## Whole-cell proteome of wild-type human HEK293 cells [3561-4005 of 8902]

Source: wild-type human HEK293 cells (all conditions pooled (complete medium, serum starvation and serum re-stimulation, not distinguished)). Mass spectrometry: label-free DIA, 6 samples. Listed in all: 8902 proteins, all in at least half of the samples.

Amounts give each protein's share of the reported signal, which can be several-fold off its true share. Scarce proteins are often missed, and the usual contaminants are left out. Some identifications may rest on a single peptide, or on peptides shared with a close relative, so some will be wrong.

gene,protein,share (ppm)
MKRN2,E3 ubiquitin-protein ligase makorin-2,38
C2orf49,Ashwin,38
PET100,"Protein PET100 homolog, mitochondrial",38
SMG6,Telomerase-binding protein EST1A,38
F10,Coagulation factor X,38
POLR1H,DNA-directed RNA polymerase I subunit RPA12,38
PRKAA1,5'-AMP-activated protein kinase catalytic subunit alpha-1,37
SRGAP1,SLIT-ROBO Rho GTPase-activating protein 1,37
GOPC,Golgi-associated PDZ and coiled-coil motif-containing protein,37
CLDND1,Claudin domain-containing protein 1,37
SUPV3L1,"ATP-dependent RNA helicase SUPV3L1, mitochondrial",37
GABARAPL1,Gamma-aminobutyric acid receptor-associated protein-like 1,37
CBX4,E3 SUMO-protein ligase CBX4,37
NEMF,Ribosome quality control complex subunit NEMF,37
EML2,Echinoderm microtubule-associated protein-like 2,37
JMJD6,Bifunctional arginine demethylase and lysyl-hydroxylase JMJD6,37
CHCHD4,Mitochondrial intermembrane space import and assembly protein 40,37
TAF5,Transcription initiation factor TFIID subunit 5,37
URM1,Ubiquitin-related modifier 1,37
CDKAL1,Threonylcarbamoyladenosine tRNA methylthiotransferase,37
DHRS1,Dehydrogenase/reductase SDR family member 1,37
POP1,Ribonucleases P/MRP protein subunit POP1,37
LMAN2L,VIP36-like protein,37
GSK3B,Glycogen synthase kinase-3 beta,37
PLCG1,"1-phosphatidylinositol 4,5-bisphosphate phosphodiesterase gamma-1",37
UBR2,E3 ubiquitin-protein ligase UBR2,37
NT5DC1,5'-nucleotidase domain-containing protein 1,37
LRRC57,Leucine-rich repeat-containing protein 57,37
RFX1,MHC class II regulatory factor RFX1,37
B3GAT3,Galactosylgalactosylxylosylprotein 3-beta-glucuronosyltransferase 3,37
SNX4,Sorting nexin-4,37
PEX3,Peroxisomal biogenesis factor 3,37
YEATS2,YEATS domain-containing protein 2,37
DPF3,Zinc finger protein DPF3,37
CPT1A,"Carnitine O-palmitoyltransferase 1, liver isoform",37
MSH3,DNA mismatch repair protein Msh3,37
UBE2A,Ubiquitin-conjugating enzyme E2 A,37
SUDS3,Sin3 histone deacetylase corepressor complex component SDS3,37
ATP2C1,Calcium-transporting ATPase type 2C member 1,37
TOP3A,DNA topoisomerase 3-alpha,37
MGAT2,"Alpha-1,6-mannosyl-glycoprotein 2-beta-N-acetylglucosaminyltransferase",37
MRPS15,Small ribosomal subunit protein uS15m,37
NCSTN,Nicastrin,37
TP53BP2,Apoptosis-stimulating of p53 protein 2,37
RAB5B,Ras-related protein Rab-5B,37
BPGM,Bisphosphoglycerate mutase,37
KLHL7,Kelch-like protein 7,37
SEZ6L2,Seizure 6-like protein 2,37
TERF2,Telomeric repeat-binding factor 2,37
IGF1R,Insulin-like growth factor 1 receptor,37
NTHL1,Endonuclease III-like protein 1,37
GTF2H1,General transcription factor IIH subunit 1,37
NDRG1,Protein NDRG1,37
CARS1,"Cysteine--tRNA ligase, cytoplasmic",37
SMG5,Nonsense-mediated mRNA decay factor SMG5,37
ANAPC2,Anaphase-promoting complex subunit 2,36
MRPL14,Large ribosomal subunit protein uL14m,36
USP8,Ubiquitin carboxyl-terminal hydrolase 8,36
PDXK,Pyridoxal kinase,36
CIAO2B,Cytosolic iron-sulfur assembly component 2B,36
TAOK2,Serine/threonine-protein kinase TAO2,36
OR1M1,Olfactory receptor 1M1,36
GDAP2,Ganglioside-induced differentiation-associated protein 2,36
PFKM,"ATP-dependent 6-phosphofructokinase, muscle type",36
RRP7A,Ribosomal RNA-processing protein 7 homolog A,36
RIPK1,Receptor-interacting serine/threonine-protein kinase 1,36
XPO4,Exportin-4,36
NUDT9,"ADP-ribose pyrophosphatase, mitochondrial",36
CAMK2B,Calcium/calmodulin-dependent protein kinase type II subunit beta,36
MPHOSPH6,M-phase phosphoprotein 6,36
CENPS,Centromere protein S,36
PRIM1,DNA primase small subunit,36
CMBL,Carboxymethylenebutenolidase homolog,36
COMMD10,COMM domain-containing protein 10,36
MED4,Mediator of RNA polymerase II transcription subunit 4,36
HOOK1,Protein Hook homolog 1,36
VPS53,Vacuolar protein sorting-associated protein 53 homolog,36
PCDH7,Protocadherin-7,36
CANT1,Soluble calcium-activated nucleotidase 1,36
TBC1D4,TBC1 domain family member 4,36
ZNF281,Zinc finger protein 281,36
POLD2,DNA polymerase delta subunit 2,36
BLOC1S1,Biogenesis of lysosome-related organelles complex 1 subunit 1,36
ATL3,Atlastin-3,36
NLN,"Neurolysin, mitochondrial",36
NSRP1,Nuclear speckle splicing regulatory protein 1,36
NIPSNAP2,Protein NipSnap homolog 2,36
GXYLT1,Glucoside xylosyltransferase 1,36
TEKT4,Tektin-4,36
KIAA1671,Uncharacterized protein KIAA1671,36
COPS8,COP9 signalosome complex subunit 8,36
GTF2H4,General transcription factor IIH subunit 4,36
BOD1L1,Biorientation of chromosomes in cell division protein 1-like 1,36
SUMF1,Formylglycine-generating enzyme,36
LGMN,Legumain,36
TEX264,Testis-expressed protein 264,36
PXDN,Peroxidasin homolog,36
LSM14B,Protein LSM14 homolog B,36
SLC35A4,SLC35A4 upstream open reading frame protein,36
NCOA4,Nuclear receptor coactivator 4,36
MSTO1,Protein misato homolog 1,36
TRIR,Telomerase RNA component interacting RNase,36
HIP1R,Huntingtin-interacting protein 1-related protein,36
UBE3A,Ubiquitin-protein ligase E3A,36
SATB2,DNA-binding protein SATB2,36
MTX3,Metaxin-3,36
VKORC1L1,Vitamin K epoxide reductase complex subunit 1-like protein 1,36
LRRC1,Leucine-rich repeat-containing protein 1,36
QDPR,Dihydropteridine reductase,36
TCF20,Transcription factor 20,36
MLH1,DNA mismatch repair protein Mlh1,36
DCUN1D1,DCN1-like protein 1,36
SPC24,Kinetochore protein Spc24,36
SEH1L,Nucleoporin SEH1,36
HMGCL,"Hydroxymethylglutaryl-CoA lyase, mitochondrial",36
KDM3B,Lysine-specific demethylase 3B,36
SLC38A2,Sodium-coupled neutral amino acid symporter 2,36
VPS52,Vacuolar protein sorting-associated protein 52 homolog,36
RAB1A,Ras-related protein Rab-1A,36
ACTN2,Alpha-actinin-2,36
ZNF593,Zinc finger protein 593,35
CHD1L,Chromodomain-helicase-DNA-binding protein 1-like,35
MEPCE,7SK snRNA methylphosphate capping enzyme,35
ZC3HC1,Zinc finger C3HC-type protein 1,35
KLHL13,Kelch-like protein 13,35
CRELD2,Protein disulfide isomerase CRELD2,35
TBC1D13,TBC1 domain family member 13,35
TOMM5,Mitochondrial import receptor subunit TOM5 homolog,35
NKTR,NK-tumor recognition protein,35
KIF18A,Kinesin-like protein KIF18A,35
MED20,Mediator of RNA polymerase II transcription subunit 20,35
XPO7,Exportin-7,35
PPIP5K2,Inositol hexakisphosphate and diphosphoinositol-pentakisphosphate kinase 2,35
PLEKHA2,Pleckstrin homology domain-containing family A member 2,35
ALDH1A2,Retinal dehydrogenase 2,35
ERGIC1,Endoplasmic reticulum-Golgi intermediate compartment protein 1,35
YJU2,Splicing factor YJU2,35
GGCT,Gamma-glutamylcyclotransferase,35
WDR5B,WD repeat-containing protein 5B,35
ORC4,Origin recognition complex subunit 4,35
CSNK1D,Casein kinase I isoform delta,35
SUMO2,Small ubiquitin-related modifier 2,35
FASTKD2,"FAST kinase domain-containing protein 2, mitochondrial",35
RNF126,E3 ubiquitin-protein ligase RNF126,35
RAD23A,UV excision repair protein RAD23 homolog A,35
RBMS1,"RNA-binding motif, single-stranded-interacting protein 1",35
NF1,Neurofibromin,35
H3C15,Histone H3.2,35
SORL1,Sortilin-related receptor,35
MTHFS,5-formyltetrahydrofolate cyclo-ligase,35
PRPF18,Pre-mRNA-splicing factor 18,35
ARAP1,"Arf-GAP with Rho-GAP domain, ANK repeat and PH domain-containing protein 1",35
AAGAB,Alpha- and gamma-adaptin-binding protein p34,35
BTN2A1,Butyrophilin subfamily 2 member A1,35
PITHD1,PITH domain-containing protein 1,35
DPH1,2-(3-amino-3-carboxypropyl)histidine synthase subunit 1,35
CHMP7,Charged multivesicular body protein 7,35
ITSN2,Intersectin-2,35
NSD2,Histone-lysine N-methyltransferase NSD2,35
PARVB,Beta-parvin,35
TENT2,Poly(A) RNA polymerase GLD2,35
LRRC8A,Volume-regulated anion channel subunit LRRC8A,35
LGALS1,Galectin-1,35
BABAM2,BRISC and BRCA1-A complex member 2,35
ENPP4,Bis(5'-adenosyl)-triphosphatase ENPP4,35
NF2,Merlin,35
GPAA1,GPI-anchor transamidase component GPAA1,35
TBC1D9B,TBC1 domain family member 9B,35
GMPPA,Mannose-1-phosphate guanylyltransferase regulatory subunit alpha,35
PTGR2,Prostaglandin reductase 2,35
THOP1,Thimet oligopeptidase,35
RNF114,E3 ubiquitin-protein ligase RNF114,35
VAMP8,Vesicle-associated membrane protein 8,35
BRAT1,Integrator complex assembly factor BRAT1,35
TRMT6,tRNA (adenine(58)-N(1))-methyltransferase non-catalytic subunit TRM6,35
LYRM2,LYR motif-containing protein 2,35
MSL3,MSL complex subunit 3,35
CASP7,Caspase-7,35
BCL10,B-cell lymphoma/leukemia 10,35
CHLSN,Protein cholesin,35
PROS1,Vitamin K-dependent protein S,35
SELENOF,Selenoprotein F,35
TPP1,Tripeptidyl-peptidase 1,35
IREB2,Iron-responsive element-binding protein 2,35
PLEKHA5,Pleckstrin homology domain-containing family A member 5,35
MRFAP1,MORF4 family-associated protein 1,35
TBL1X,F-box-like/WD repeat-containing protein TBL1X,35
RPL36AL,Ribosomal protein eL42-like,35
CTH,Cystathionine gamma-lyase,35
CDCA3,Cell division cycle-associated protein 3,35
TMEM30A,Cell cycle control protein 50A,35
STX4,Syntaxin-4,35
DHX29,ATP-dependent RNA helicase DHX29,34
AGBL3,Cytosolic carboxypeptidase 3,34
WAC,WW domain-containing adapter protein with coiled-coil,34
MOCS2,Molybdopterin synthase sulfur carrier subunit,34
VPS35L,VPS35 endosomal protein-sorting factor-like,34
AUH,"Methylglutaconyl-CoA hydratase, mitochondrial",34
SHTN1,Shootin-1,34
METTL3,N(6)-adenosine-methyltransferase catalytic subunit METTL3,34
EXOC6,Exocyst complex component 6,34
KMT2D,Histone-lysine N-methyltransferase 2D,34
STAT3,Signal transducer and activator of transcription 3,34
MTIF2,"Translation initiation factor IF-2, mitochondrial",34
MPHOSPH8,M-phase phosphoprotein 8,34
DERL1,Derlin-1,34
TRAPPC11,Trafficking protein particle complex subunit 11,34
CAMK2D,Calcium/calmodulin-dependent protein kinase type II subunit delta,34
BRPF3,Bromodomain and PHD finger-containing protein 3,34
OVCA2,Esterase OVCA2,34
ZCCHC3,Zinc finger CCHC domain-containing protein 3,34
FAM3C,Protein FAM3C,34
MORC3,MORC family CW-type zinc finger protein 3,34
SCAF8,SR-related and CTD-associated factor 8,34
USP42,Ubiquitin carboxyl-terminal hydrolase 42,34
CDK2AP1,Cyclin-dependent kinase 2-associated protein 1,34
USP48,Ubiquitin carboxyl-terminal hydrolase 48,34
LYPLAL1,Lysophospholipase-like protein 1,34
NRP1,Neuropilin-1,34
NEDD1,Protein NEDD1,34
TBCC,Tubulin-specific chaperone C,34
DHX40,Probable ATP-dependent RNA helicase DHX40,34
SMC5,Structural maintenance of chromosomes protein 5,34
CEP43,Centrosomal protein 43,34
RREB1,Ras-responsive element-binding protein 1,34
MAVS,Mitochondrial antiviral-signaling protein,34
IQGAP2,Ras GTPase-activating-like protein IQGAP2,34
SMAP2,Stromal membrane-associated protein 2,34
PUS1,Pseudouridylate synthase 1 homolog,34
MCRIP1,Mapk-regulated corepressor-interacting protein 1,34
TRIM32,E3 ubiquitin-protein ligase TRIM32,34
SPTBN2,"Spectrin beta chain, non-erythrocytic 2",34
THAP11,THAP domain-containing protein 11,34
CNOT2,CCR4-NOT transcription complex subunit 2,34
PLCXD1,PI-PLC X domain-containing protein 1,34
HMBS,Porphobilinogen deaminase,34
ANTXR1,Anthrax toxin receptor 1,34
TNFSF9,Tumor necrosis factor ligand superfamily member 9,34
TMED7,Transmembrane emp24 domain-containing protein 7,34
FCGRT,IgG receptor FcRn large subunit p51,34
ADGRL3,Adhesion G protein-coupled receptor L3,34
CREG1,Protein CREG1,34
PIK3R4,Phosphoinositide 3-kinase regulatory subunit 4,34
GPR180,Integral membrane protein GPR180,34
NXN,Nucleoredoxin,34
SLC27A2,Long-chain fatty acid transport protein 2,34
MTPAP,"Poly(A) RNA polymerase, mitochondrial",34
CCNA2,Cyclin-A2,33
MID1,E3 ubiquitin-protein ligase Midline-1,33
VPS18,Vacuolar protein sorting-associated protein 18 homolog,33
FHIP1B,FHF complex subunit HOOK-interacting protein 1B,33
BICD2,Protein bicaudal D homolog 2,33
SLAIN2,SLAIN motif-containing protein 2,33
WDR41,WD repeat-containing protein 41,33
SC5D,Lathosterol oxidase,33
PLA2G15,Lysosomal phospholipase A and acyltransferase,33
ERAP1,Endoplasmic reticulum aminopeptidase 1,33
DNAJB12,DnaJ homolog subfamily B member 12,33
KNTC1,Kinetochore-associated protein 1,33
NFIC,Nuclear factor 1 C-type,33
CWC25,Pre-mRNA-splicing factor CWC25 homolog,33
MYO5A,Unconventional myosin-Va,33
FOXK2,Forkhead box protein K2,33
FHIT,Bis(5'-adenosyl)-triphosphatase,33
ARRDC1,Arrestin domain-containing protein 1,33
RHOC,Rho-related GTP-binding protein RhoC,33
SMN1,Survival motor neuron protein,33
TIGAR,"Fructose-2,6-bisphosphatase TIGAR",33
MOCS1,Molybdenum cofactor biosynthesis protein 1,33
ROR2,Tyrosine-protein kinase transmembrane receptor ROR2,33
ARF5,ADP-ribosylation factor 5,33
PLXNB2,Plexin-B2,33
SCAMP4,Secretory carrier-associated membrane protein 4,33
GUK1,Guanylate kinase,33
RAB3GAP1,Rab3 GTPase-activating protein catalytic subunit,33
INTS5,Integrator complex subunit 5,33
EXOC1,Exocyst complex component 1,33
MRPL48,Large ribosomal subunit protein mL48,33
HLA-DRB1,"HLA class II histocompatibility antigen, DRB1 beta chain",33
ITPR3,"Inositol 1,4,5-trisphosphate-gated calcium channel ITPR3",33
HEBP1,Heme-binding protein 1,33
ARID3B,AT-rich interactive domain-containing protein 3B,33
BIRC6,Dual E2 ubiquitin-conjugating enzyme/E3 ubiquitin-protein ligase BIRC6,33
BCL2L12,Bcl-2-like protein 12,33
ARIH1,E3 ubiquitin-protein ligase ARIH1,33
MOCS3,Adenylyltransferase and sulfurtransferase MOCS3,33
ELP6,Elongator complex protein 6,33
ZNG1B/ZNG1A,Zinc-regulated GTPase metalloprotein activator 1B,33
VEZF1,Vascular endothelial zinc finger 1,33
EMC7,Endoplasmic reticulum membrane protein complex subunit 7,33
PCF11,Pre-mRNA cleavage complex 2 protein Pcf11,33
APC,Adenomatous polyposis coli protein,33
DIPK2A,Divergent protein kinase domain 2A,33
KIF20B,Kinesin-like protein KIF20B,33
BABAM1,BRISC and BRCA1-A complex member 1,33
AUP1,Lipid droplet-regulating VLDL assembly factor AUP1,33
TRAPPC4,Trafficking protein particle complex subunit 4,33
RABGAP1,Rab GTPase-activating protein 1,33
COA7,Cytochrome c oxidase assembly factor 7,33
GINS1,DNA replication complex GINS protein PSF1,33
POLE,DNA polymerase epsilon catalytic subunit A,33
GSK3A,Glycogen synthase kinase-3 alpha,33
CDK8,Cyclin-dependent kinase 8,33
HS6ST1,Heparan-sulfate 6-O-sulfotransferase 1,33
PVR,Poliovirus receptor,33
HDAC3,Histone deacetylase 3,33
TTF2,Transcription termination factor 2,33
TPGS1,Tubulin polyglutamylase complex subunit 1,33
IGBP1,Immunoglobulin-binding protein 1,33
ARRB2,Beta-arrestin-2,33
DVL1P1,Putative segment polarity protein dishevelled homolog DVL1P1,33
MED10,Mediator of RNA polymerase II transcription subunit 10,33
SNAP29,Synaptosomal-associated protein 29,33
HEBP2,Heme-binding protein 2,33
MGRN1,E3 ubiquitin-protein ligase MGRN1,33
NCEH1,Neutral cholesterol ester hydrolase 1,33
COMMD9,COMM domain-containing protein 9,33
MRPL16,Large ribosomal subunit protein uL16m,33
ASS1,Argininosuccinate synthase,33
RAP2C,Ras-related protein Rap-2c,33
PTPN23,Tyrosine-protein phosphatase non-receptor type 23,33
UBN2,Ubinuclein-2,33
SLC12A6,Solute carrier family 12 member 6,33
TDRKH,Tudor and KH domain-containing protein,33
FSTL1,Follistatin-related protein 1,33
ITCH,E3 ubiquitin-protein ligase Itchy homolog,32
MRPL40,Large ribosomal subunit protein mL40,32
USP24,Ubiquitin carboxyl-terminal hydrolase 24,32
OTUD6B,Deubiquitinase OTUD6B,32
KCNA5/KCNA1,Potassium voltage-gated channel subfamily A member 5,32
AAMDC,Mth938 domain-containing protein,32
ZSCAN21,Zinc finger and SCAN domain-containing protein 21,32
C5orf22,UPF0489 protein C5orf22,32
UFSP2,Ufm1-specific protease 2,32
RLF,Zinc finger protein Rlf,32
RBBP5,Retinoblastoma-binding protein 5,32
GLMP,Glycosylated lysosomal membrane protein,32
SYNGR1,Synaptogyrin-1,32
BUB1,Mitotic checkpoint serine/threonine-protein kinase BUB1,32
ABL2,Tyrosine-protein kinase ABL2,32
ACBD5,Acyl-CoA-binding domain-containing protein 5,32
ATP5MK,"ATP synthase F(0) complex subunit k, mitochondrial",32
ACO1,Cytoplasmic aconitate hydratase,32
NECAP2,Adaptin ear-binding coat-associated protein 2,32
ANAPC16,Anaphase-promoting complex subunit 16,32
INSR,Insulin receptor,32
SRSF12,Serine/arginine-rich splicing factor 12,32
GTPBP2,GTP-binding protein 2,32
CEP55,Centrosomal protein of 55 kDa,32
NRDE2,Nuclear exosome regulator NRDE2,32
HS1BP3,HCLS1-binding protein 3,32
UBQLN2,Ubiquilin-2,32
TSR1,Pre-rRNA-processing protein TSR1 homolog,32
CRBN,Protein cereblon,32
GTPBP10,GTP-binding protein 10,32
ZIC2,Zinc finger protein ZIC 2,32
RER1,Protein RER1,32
EFL1,Elongation factor-like GTPase 1,32
PALLD,Palladin,32
WDR44,WD repeat-containing protein 44,32
SLC5A3,Sodium/myo-inositol cotransporter,32
PDCD7,Programmed cell death protein 7,32
MAP7D1,MAP7 domain-containing protein 1,32
RNF150,RING finger protein 150,32
DDB2,DNA damage-binding protein 2,32
PKP4,Plakophilin-4,32
USP22,Ubiquitin carboxyl-terminal hydrolase 22,32
CLSPN,Claspin,32
CHMP5,Charged multivesicular body protein 5,32
RNASEH2C,Ribonuclease H2 subunit C,32
AFG2B,ATPase family gene 2 protein homolog B,32
MLLT1,Protein ENL,32
HIP1,Huntingtin-interacting protein 1,32
RNF14,E3 ubiquitin-protein ligase RNF14,32
SERPINF1,Pigment epithelium-derived factor,32
SNRNP48,U11/U12 small nuclear ribonucleoprotein 48 kDa protein,32
GPX4,Phospholipid hydroperoxide glutathione peroxidase GPX4,32
MCU,"Calcium uniporter protein, mitochondrial",32
VMA12,Vacuolar ATPase assembly protein VMA12,32
SV2A,Synaptic vesicle glycoprotein 2A,32
LTN1,E3 ubiquitin-protein ligase listerin,32
GDPD1,Lysophospholipase D GDPD1,32
SAMD4B,Protein Smaug homolog 2,32
EMC3,ER membrane protein complex subunit 3,32
HSPA6,Heat shock 70 kDa protein 6,32
UBE2R2,Ubiquitin-conjugating enzyme E2 R2,32
CIT,Citron Rho-interacting kinase,32
ALG11,"GDP-Man:Man(3)GlcNAc(2)-PP-Dol alpha-1,2-mannosyltransferase",32
NUCKS1,Nuclear ubiquitous casein and cyclin-dependent kinase substrate 1,32
ALDH16A1,Aldehyde dehydrogenase family 16 member A1,32
MRPL30,Large ribosomal subunit protein uL30m,32
NRBP1,Nuclear receptor-binding protein,32
P3H2,Prolyl 3-hydroxylase 2,32
CSRP2,Cysteine and glycine-rich protein 2,32
FBXO11,F-box only protein 11,32
GTF2H2/GTF2H2C,General transcription factor IIH subunit 2,32
NDC1,Nucleoporin NDC1,32
TMX4,Thioredoxin-related transmembrane protein 4,32
FBLN1,Fibulin-1,32
NDUFB11,"NADH dehydrogenase [ubiquinone] 1 beta subcomplex subunit 11, mitochondrial",32
DPCD,Protein DPCD,32
MRPS18B,Small ribosomal subunit protein mS40,32
MRPS33,Small ribosomal subunit protein mS33,32
RPP25L,Ribonuclease P protein subunit p25-like protein,32
SH3PXD2B,SH3 and PX domain-containing protein 2B,32
PRTFDC1,Phosphoribosyltransferase domain-containing protein 1,32
PON2,Serum paraoxonase/arylesterase 2,32
DICER1,Endoribonuclease Dicer,32
DYNC2H1,Cytoplasmic dynein 2 heavy chain 1,31
SIL1,Nucleotide exchange factor SIL1,31
MRPS5,Small ribosomal subunit protein uS5m,31
RBBP9,Serine hydrolase RBBP9,31
PTPN13,Tyrosine-protein phosphatase non-receptor type 13,31
NDUFA11,NADH dehydrogenase [ubiquinone] 1 alpha subcomplex subunit 11,31
UBLCP1,Ubiquitin-like domain-containing CTD phosphatase 1,31
RAI1,Retinoic acid-induced protein 1,31
GALNT7,N-acetylgalactosaminyltransferase 7,31
CREBBP,CREB-binding protein,31
TP53RK,EKC/KEOPS complex subunit TP53RK,31
RELA,Transcription factor p65,31
STAU2,Double-stranded RNA-binding protein Staufen homolog 2,31
KIF20A,Kinesin-like protein KIF20A,31
ATP8A1,Phospholipid-transporting ATPase IA,31
ATG4C,Cysteine protease ATG4C,31
RIDA,2-iminobutanoate/2-iminopropanoate deaminase,31
METTL9,Protein-L-histidine N-pros-methyltransferase,31
GALE,UDP-glucose 4-epimerase,31
TTC4,Tetratricopeptide repeat protein 4,31
EIF1B,Eukaryotic translation initiation factor 1b,31
SLC19A1,Reduced folate transporter,31
MRPL13,Large ribosomal subunit protein uL13m,31
ANAPC10,Anaphase-promoting complex subunit 10,31
TUBGCP4,Gamma-tubulin complex component 4,31
CBX2,Chromobox protein homolog 2,31
KAT6A,Histone acetyltransferase KAT6A,31
KAT6B,Histone acetyltransferase KAT6B,31
PMF1,Polyamine-modulated factor 1,31
CWC27,Spliceosome-associated protein CWC27 homolog,31
FBRS,Probable fibrosin-1,31
CSTF2T,Cleavage stimulation factor subunit 2 tau variant,31
TXNDC16,Thioredoxin domain-containing protein 16,31
GMPR2,GMP reductase 2,31
MED29,Mediator of RNA polymerase II transcription subunit 29,31
NIT1,Deaminated glutathione amidase,31
MAU2,MAU2 chromatid cohesion factor homolog,31